Rattus norvegicus Qsox1 Sulfhydryl oxidase 1

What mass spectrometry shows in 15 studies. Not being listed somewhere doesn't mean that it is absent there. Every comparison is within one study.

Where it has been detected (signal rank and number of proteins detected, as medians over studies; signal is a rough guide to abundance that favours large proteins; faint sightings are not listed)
- cerebrospinal fluid; #250 of 990 (1 study)
- urine; #380 of 1900 (1 study)
- bronchoalveolar lavage fluid; #210 of 470 (1 study)
- prostate; #790 of 3900 (1 study)
- cultured neuronal cells; #1900 of 6300 (1 study)
- INS-1E cells; #3400 of 10000 (1 study)
- submandibular gland; #2700 of 4700 (1 study)
- neurointermediate lobe of pituitary; #3700 of 7400 (2 studies, 3400 to 4100)
- right atrium; #3400 of 5700 (1 study)
- left atrium; #3800 of 5600 (1 study)
- spinal cord; #4300 of 7100 (1 study)

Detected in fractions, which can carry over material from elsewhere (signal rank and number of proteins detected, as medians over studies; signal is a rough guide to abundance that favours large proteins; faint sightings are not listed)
- cultured neuronal cells, culture medium; #230 of 2900 (1 study)
- neonatal ventricular myocytes, culture medium; #120 of 620 (1 study)
- PC12 cells, culture medium; #270 of 1900 (1 study)
- INS-1E cells, membranes; #2500 of 9300 (1 study)

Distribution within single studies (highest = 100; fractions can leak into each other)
- fractions of INS-1E cells: membranes 100, whole 66, nucleus 33, cytoplasm 12

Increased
- 3 h after oleic acid vs before treatment, in lung tissue of rats: 3.9× (n=3)
- 6 h after oleic acid vs before treatment, in lung tissue of rats: 3.4× (n=3)
- 24 h after oleic acid vs before treatment, in lung tissue of rats: 1.7× (n=3)
- iE-DAP (24 h) vs untreated, in rat alveolar macrophage NR8383 cells: 1.9× (n=4)
- cryoapplication spinal cord injury site vs intact (15 h), in spinal cord of adult Sprague-Dawley rats: 2.3× (n=2)

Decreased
- iE-DAP with CDX vs iE-DAP alone, in rat alveolar macrophage NR8383 cells: 1.7× (n=4)

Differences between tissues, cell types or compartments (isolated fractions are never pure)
- cytoplasm vs total lysate, in Rattus norvegicus INS-1E cells: 7.2× lower (n=3)
- nucleus vs total lysate, in Rattus norvegicus INS-1E cells: 2.1× lower (n=3)
- right atrium vs right ventricle, in heart tissue of rats: 5.2× higher (n=3)